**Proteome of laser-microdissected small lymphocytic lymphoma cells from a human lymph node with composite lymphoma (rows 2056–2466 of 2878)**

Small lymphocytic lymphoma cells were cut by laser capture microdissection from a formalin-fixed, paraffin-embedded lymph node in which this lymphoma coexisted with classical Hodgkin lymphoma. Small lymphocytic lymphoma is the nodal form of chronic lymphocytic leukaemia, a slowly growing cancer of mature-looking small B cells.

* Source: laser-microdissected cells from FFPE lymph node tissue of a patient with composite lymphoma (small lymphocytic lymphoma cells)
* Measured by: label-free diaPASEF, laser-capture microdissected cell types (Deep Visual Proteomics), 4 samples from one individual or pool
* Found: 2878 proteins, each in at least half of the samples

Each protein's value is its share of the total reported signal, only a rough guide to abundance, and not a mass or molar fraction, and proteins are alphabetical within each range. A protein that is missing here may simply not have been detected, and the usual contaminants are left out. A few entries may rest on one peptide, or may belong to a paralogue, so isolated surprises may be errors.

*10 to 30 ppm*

| Gene | Accession |
| --- | --- |
| AAK1 | Q2M2I8 |
| AASDHPPT | Q9NRN7 |
| ABHD10 | Q9NUJ1 |
| ACBD3 | Q9H3P7 |
| ACOT13 | Q9NPJ3 |
| ACOT7 | O00154 |
| ACSL1 | P33121 |
| ACTR1B | P42025 |
| ADPRH | P54922 |
| AGK | Q53H12 |
| AHCTF1 | Q8WYP5 |
| AHSA1 | O95433 |
| AIMP2 | Q13155 |
| AKAP17A | Q02040 |
| ALDH2 | P05091 |
| ANAPC1 | Q9H1A4 |
| ANKHD1 | Q8IWZ3 |
| AP1B1 | Q10567 |
| AP2B1/AP1B1 | P63010 |
| AP2S1 | P53680 |
| AP3B1 | O00203 |
| APBB1IP | Q7Z5R6 |
| APOE | P02649 |
| APOL3 | O95236 |
| ARFIP1 | P53367 |
| ARID3A | Q99856 |
| ATF7IP | Q6VMQ6 |
| ATG3 | Q9NT62 |
| ATP2B1 | P20020 |
| ATP2C1 | P98194 |
| ATP5MF | P56134 |
| ATP5PF | P18859 |
| ATP6V1G1 | O75348 |
| AZGP1 | P25311 |
| B2M | P61769 |
| BAG2 | O95816 |
| BCKDHA | P12694 |
| BGN | P21810 |
| BID | P55957 |
| BLNK | Q8WV28 |
| BMS1 | Q14692 |
| BRAT1 | Q6PJG6 |
| BRCC3 | P46736 |
| BRD7 | Q9NPI1 |
| BRK1 | Q8WUW1 |
| BTAF1 | O14981 |
| C11orf54 | Q9H0W9 |
| CAPRIN1 | Q14444 |
| CARHSP1 | Q9Y2V2 |
| CARMIL2 | Q6F5E8 |
| CCDC137 | Q6PK04 |
| CCDC86 | Q9H6F5 |
| CD8A | P01732 |
| CDC40 | O60508 |
| CDC45 | O75419 |
| CDK12 | Q9NYV4 |
| CDV3 | Q9UKY7 |
| CEBPZ | Q03701 |
| CHMP5 | Q9NZZ3 |
| CIAO1 | O76071 |
| CIT | O14578 |
| CKAP5 | Q14008 |
| CLASP2 | O75122 |
| CLN6 | Q9NWW5 |
| CLP1 | Q92989 |
| CLTA | P09496 |
| CNOT1 | A5YKK6 |
| CNOT2 | Q9NZN8 |
| CNOT4 | O95628 |
| COL18A1 | P39060 |
| COMMD3 | Q9UBI1 |
| COPS6 | Q7L5N1 |
| COX20 | Q5RI15 |
| COX7A2 | P14406 |
| COX7C | P15954 |
| CST3 | P01034 |
| CTSS | P25774 |
| CUL4B | Q13620 |
| CWC15 | Q9P013 |
| DBT | P11182 |
| DCAF1 | Q9Y4B6 |
| DCAF7 | P61962 |
| DCK | P27707 |
| DCTN4 | Q9UJW0 |
| DDX19B | Q9UMR2 |
| DDX56 | Q9NY93 |
| DES | P17661 |
| DGLUCY | Q7Z3D6 |
| DHX16 | O60231 |
| DHX30 | Q7L2E3 |
| DHX37 | Q8IY37 |
| DHX38 | Q92620 |
| DNAAF5 | Q86Y56 |
| DNAJB1 | P25685 |
| DNAJC13 | O75165 |
| DNAJC17 | Q9NVM6 |
| DNAJC30 | Q96LL9 |
| DOCK8 | Q8NF50 |
| DPP9 | Q86TI2 |
| DR1 | Q01658 |
| DTD1 | Q8TEA8 |
| DUSP3 | P51452 |
| DYNC1LI1 | Q9Y6G9 |
| EDC3 | Q96F86 |
| EIF2AK2 | P19525 |
| EIF3J | O75822 |
| EIF3L | Q9Y262 |
| EIF4EBP1 | Q13541 |
| EIF4EBP2 | Q13542 |
| EIPR1 | Q53HC9 |
| ELK3 | P41970 |
| ELOA | Q14241 |
| EML3 | Q32P44 |
| ENOPH1 | Q9UHY7 |
| ENSA | O43768 |
| ENTPD1 | P49961 |
| EPS15 | P42566 |
| EPS15L1 | Q9UBC2 |
| EPSTI1 | Q96J88 |
| ERCC3 | P19447 |
| ERCC5 | P28715 |
| ETV6 | P41212 |
| EXOSC8 | Q96B26 |
| F2 | P00734 |
| FABP4 | P15090 |
| FASN | P49327 |
| FCER2 | P06734 |
| FDXR | P22570 |
| FHL1 | Q13642 |
| FIS1 | Q9Y3D6 |
| FKBP15 | Q5T1M5 |
| FKBP3 | Q00688 |
| FLI1 | Q01543 |
| FNTA | P49354 |
| FSCN1 | Q16658 |
| FYB1 | O15117 |
| FYTTD1 | Q96QD9 |
| GABARAPL2 | P60520 |
| GABPA | Q06546 |
| GALT | P07902 |
| GBP4 | Q96PP9 |
| GCHFR | P30047 |
| GCLC | P48506 |
| GFM1 | Q96RP9 |
| GFPT1 | Q06210 |
| GGCT | O75223 |
| GIMAP7 | Q8NHV1 |
| GLRX | P35754 |
| GNAI3 | P08754 |
| GNG5 | P63218 |
| GNPDA1 | P46926 |
| GPATCH11 | Q8N954 |
| GRAP2 | O75791 |
| HDAC2 | Q92769 |
| HEBP2 | Q9Y5Z4 |
| HERC4 | Q5GLZ8 |
| HSF1 | Q00613 |
| HSPBAP1 | Q96EW2 |
| HTRA2 | O43464 |
| HVCN1 | Q96D96 |
| IARS1 | P41252 |
| IFI35 | P80217 |
| IGHG2 | P01859 |
| IGHV1-18 | A0A0C4DH31 |
| IKBKG | Q9Y6K9 |
| INPPL1 | O15357 |
| INTS13 | Q9NVM9 |
| INTS14 | Q96SY0 |
| INTS5 | Q6P9B9 |
| IQGAP2 | Q13576 |
| IRAK4 | Q9NWZ3 |
| IRF2BP2 | Q7Z5L9 |
| IRF2BPL | Q9H1B7 |
| IRF4 | Q15306 |
| ISCA2 | Q86U28 |
| ITGAL | P20701 |
| ITGAM | P11215 |
| ITIH4 | Q14624 |
| ITPA | Q9BY32 |
| ITPR2/ITPR1 | Q14571 |
| KLF13 | Q9Y2Y9 |
| KMO | O15229 |
| KPNA1 | P52294 |
| KPNA2 | P52292 |
| KPNA4 | O00629 |
| KPNA6 | O60684 |
| KRI1 | Q8N9T8 |
| KRR1 | Q13601 |
| LAMTOR5 | O43504 |
| LCMT1 | Q9UIC8 |
| LIG1 | P18858 |
| LIN7A/LIN7C | O14910 |
| LIX1L | Q8IVB5 |
| LNPEP | Q9UIQ6 |
| LRRK2 | Q5S007 |
| LYAR | Q9NX58 |
| LYN | P07948 |
| MAN2B1 | O00754 |
| MAP4K5 | Q9Y4K4 |
| MAVS | Q7Z434 |
| MED15 | Q96RN5 |
| MED23 | Q9ULK4 |
| MED25 | Q71SY5 |
| METAP1 | P53582 |
| MMUT | P22033 |
| MORC3 | Q14149 |
| MRGBP | Q9NV56 |
| MRPL4 | Q9BYD3 |
| MRPL40 | Q9NQ50 |
| MRPL47 | Q9HD33 |
| MRPS18B | Q9Y676 |
| MRPS26 | Q9BYN8 |
| MRPS27 | Q92552 |
| MRPS6 | P82932 |
| MS4A1 | P11836 |
| MSH3 | P20585 |
| MTMR14 | Q8NCE2 |
| MYH10 | P35580 |
| MYO1F | O00160 |
| MYO9B | Q13459 |
| NACA2 | Q9H009 |
| NADK2 | Q4G0N4 |
| NARS2 | Q96I59 |
| NBAS | A2RRP1 |
| NCBP1 | Q09161 |
| NCOR2 | Q9Y618 |
| NDUFA4 | O00483 |
| NDUFA9 | Q16795 |
| NDUFB6 | O95139 |
| NDUFS6 | O75380 |
| NECAP2 | Q9NVZ3 |
| NELFA | Q9H3P2 |
| NELFB | Q8WX92 |
| NELFCD | Q8IXH7 |
| NFRKB | Q6P4R8 |
| NGLY1 | Q96IV0 |
| NIBAN3 | Q86XR2 |
| NIF3L1 | Q9GZT8 |
| NIT1 | Q86X76 |
| NME3 | Q13232 |
| NOC2L | Q9Y3T9 |
| NOP14 | P78316 |
| NPEPL1 | Q8NDH3 |
| NPLOC4 | Q8TAT6 |
| NRBP1 | Q9UHY1 |
| NSL1 | Q96IY1 |
| NSMCE4A | Q9NXX6 |
| NUB1 | Q9Y5A7 |
| NUBP2 | Q9Y5Y2 |
| NUDCD1 | Q96RS6 |
| NUDCD3 | Q8IVD9 |
| NUP107 | P57740 |
| NUP133 | Q8WUM0 |
| NUP54 | Q7Z3B4 |
| OAS2 | P29728 |
| OTUD6B | Q8N6M0 |
| PAAF1 | Q9BRP4 |
| PABPC4 | Q13310 |
| PALM2AKAP2 | Q9Y2D5 |
| PAPOLA/PAPOLG | P51003 |
| PDCL3 | Q9H2J4 |
| PDLIM2 | Q96JY6 |
| PDPK1/PDPK2P | O15530 |
| PDXDC1 | Q6P996 |
| PEX11B | O96011 |
| PEX19 | P40855 |
| PFDN4 | Q9NQP4 |
| PFDN5 | Q99471 |
| PFDN6 | O15212 |
| PHC3 | Q8NDX5 |
| PHF6 | Q8IWS0 |
| PIK3R1 | P27986 |
| PITHD1 | Q9GZP4 |
| PITPNB | P48739 |
| PLGRKT | Q9HBL7 |
| PMM2 | O15305 |
| PMPCA | Q10713 |
| PNKP | Q96T60 |
| POLD2 | P49005 |
| PPIL4 | Q8WUA2 |
| PPM1B/PPM1A | O75688 |
| PPP1R12C | Q9BZL4 |
| PPP1R7 | Q15435 |
| PPP2R5C/PPP2R5D | Q13362 |
| PRAG1 | Q86YV5 |
| PRKCD | Q05655 |
| PRPSAP1 | Q14558 |
| PSMB3 | P49720 |
| PSMD10 | O75832 |
| PTK2B | Q14289 |
| PYHIN1 | Q6K0P9 |
| QNG1 | Q5T6V5 |
| QRICH1 | Q2TAL8 |
| RAB3GAP1 | Q15042 |
| RABEP1 | Q15276 |
| RABL6 | Q3YEC7 |
| RALGAPA2 | Q2PPJ7 |
| RANBP10 | Q6VN20 |
| RARS1 | P54136 |
| RB1 | P06400 |
| RBBP6 | Q7Z6E9 |
| RBM27 | Q9P2N5 |
| RCOR3 | Q9P2K3 |
| RDH14 | Q9HBH5 |
| RFC2 | P35250 |
| RFTN1 | Q14699 |
| RFX5 | P48382 |
| RIC8A | Q9NPQ8 |
| RIGI | O95786 |
| RNF2 | Q99496 |
| RNF40 | O75150 |
| ROCK1 | Q13464 |
| RPAP3 | Q9H6T3 |
| RPF2 | Q9H7B2 |
| RPL35 | P42766 |
| RPS6KA3/RPS6KA1 | P51812 |
| RSBN1L | Q6PCB5 |
| RTF2 | Q9BY42 |
| RUFY1 | Q96T51 |
| SACM1L | Q9NTJ5 |
| SAR1A | Q9NR31 |
| SCAF1 | Q9H7N4 |
| SCLY | Q96I15 |
| SEC23IP | Q9Y6Y8 |
| SEH1L | Q96EE3 |
| SELENOH | Q8IZQ5 |
| SETD1A | O15047 |
| SFSWAP | Q12872 |
| SGTA | O43765 |
| SHTN1 | A0MZ66 |
| SKIC2 | Q15477 |
| SLAIN2 | Q9P270 |
| SLC25A11 | Q02978 |
| SLC4A1AP | Q9BWU0 |
| SMC6 | Q96SB8 |
| SMNDC1 | O75940 |
| SNAP29 | O95721 |
| SNTB2 | Q13425 |
| SNX1 | Q13596 |
| SNX12 | Q9UMY4 |
| SP2 | Q02086 |
| SP4 | Q02446 |
| SPAG7 | O75391 |
| SRP19 | P09132 |
| SRP54 | P61011 |
| SRP68 | Q9UHB9 |
| STAP1 | Q9ULZ2 |
| STK10 | O94804 |
| STRN | O43815 |
| STRN4 | Q9NRL3 |
| STUB1 | Q9UNE7 |
| SUCLA2 | Q9P2R7 |
| SUMF2 | Q8NBJ7 |
| SYNE3 | Q6ZMZ3 |
| TAB1 | Q15750 |
| TACC1 | O75410 |
| TAF4 | O00268 |
| TAF9 | Q16594 |
| TAOK3 | Q9H2K8 |
| TASOR | Q9UK61 |
| TCF7 | P36402 |
| TEX10 | Q9NXF1 |
| TFG | Q92734 |
| TFIP11 | Q9UBB9 |
| THOC3 | Q96J01 |
| TLK2/TLK1 | Q86UE8 |
| TMED2 | Q15363 |
| TMEM263 | Q8WUH6 |
| TNFAIP2 | Q03169 |
| TNS3 | Q68CZ2 |
| TOMM40 | O96008 |
| TOP2A/TOP2B | P11388 |
| TP53I3 | Q53FA7 |
| TRIM33 | Q9UPN9 |
| TRIM38 | O00635 |
| TRIOBP | Q9H2D6 |
| TRIP12 | Q14669 |
| TSFM | P43897 |
| TTC4 | O95801 |
| TUBB3/TUBB6 | Q13509 |
| UAP1/UAP1L1 | Q16222 |
| UBE2L3 | P68036 |
| UBE2Z | Q9H832 |
| UBQLN1 | Q9UMX0 |
| UBR5 | O95071 |
| UCHL3 | P15374 |
| UFM1 | P61960 |
| UNC13D | Q70J99 |
| UPF1 | Q92900 |
| UQCRB | P14927 |
| USP48 | Q86UV5 |
| USP8 | P40818 |
| UTP3 | Q9NQZ2 |
| UTP6 | Q9NYH9 |
| VAC14 | Q08AM6 |
| VAPB/VAPA | O95292 |
| VEZF1 | Q14119 |
| VPS11 | Q9H270 |
| VPS16 | Q9H269 |
| VTN | P04004 |
| WARS2 | Q9UGM6 |
| WBP2 | Q969T9 |
| WDR37 | Q9Y2I8 |
| WDR44 | Q5JSH3 |
| WDR5 | P61964 |
| WDR70 | Q9NW82 |
| XPO4 | Q9C0E2 |
| YBX3 | P16989 |
| YTHDC1 | Q96MU7 |
| YTHDF2 | Q9Y5A9 |
| ZHX2 | Q9Y6X8 |